Title: Polar fecal metabolites in human infants at 2 months versus birth, Dhaka

This compares stool from infants at the 2-month visit with stool taken in the first days of life in a community cohort in peri-urban Dhaka, Bangladesh. Birth samples are mostly meconium or transitional stool, whereas at 2 months most infants are breastfed and colonised by milk-oligosaccharide-degrading bacteria. Metabolites were measured by HILIC LC-MS in negative ion mode.

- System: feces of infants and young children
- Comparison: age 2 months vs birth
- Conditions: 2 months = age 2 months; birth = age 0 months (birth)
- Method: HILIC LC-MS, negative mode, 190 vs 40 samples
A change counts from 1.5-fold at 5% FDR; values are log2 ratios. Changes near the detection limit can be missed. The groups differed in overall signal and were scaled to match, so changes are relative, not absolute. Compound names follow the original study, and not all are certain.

Of 82 compounds tested, 22 were higher and 15 lower in “2 months” than in “birth”.

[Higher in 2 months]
- Homovanillic acid — +3.9
- Indolelactic acid — +2.9
- Adenine — +2.9
- Citric acid or Isocitric acid — +2.6
- Mesaconic acid — +2.3
- Aconitic acid — +2.3
- Hypoxanthine — +2.0
- 3-Methyl-2-oxovaleric acid or 4-Methyl-2-oxovaleric acid — +2.0
- 2-Hydroxyglutaric acid — +1.8
- N-Acetylglutamic acid — +1.6
- Propionic acid — +1.3
- Orotic acid — +1.3
- Threitol — +1.3
- Glutamic acid — +1.2
- Uracil — +1.1
- Xanthine — +1.1
- 2-Oxoisovaleric acid — +1.0
- Chenodeoxycholic acid or Deoxycholic acid — +1.0
- Erythronic acid or Threonic acid — +0.7
- 2-Aminoadipic acid — +0.7
- Fumaric acid or Maleic acid — +0.7
- 2-Hydroxy-3-methylvaleric acid or Hydroxyisocaproic acid — +0.7

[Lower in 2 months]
- Glycocholic acid — -7.0
- Taurodeoxycholic acid or Taurochenodeoxycholic acid — -6.4
- Inosine — -6.3
- Glycodeoxycholic acid or Glycochenodeoxycholic acid — -6.2
- Taurocholic acid — -5.1
- Succinyladenosine — -4.1
- Tartaric acid — -3.9
- Guanosine — -3.4
- Gentisic acid — -3.3
- Quinolinic acid — -3.2
- N-Acetylcarnosine — -3.1
- Glucuronic acid — -2.3
- Indole-3-propionic acid — -2.2
- Suberic acid — -1.8
- Sebacic acid — -1.7

Glycine- and taurine-conjugated bile acids are much lower at 2 months, consistent with bacterial bile salt hydrolase activity. Indolelactic acid, made from tryptophan by infant-type Bifidobacterium, rises 7.4-fold. Part of the contrast reflects meconium giving way to milk-fed stool.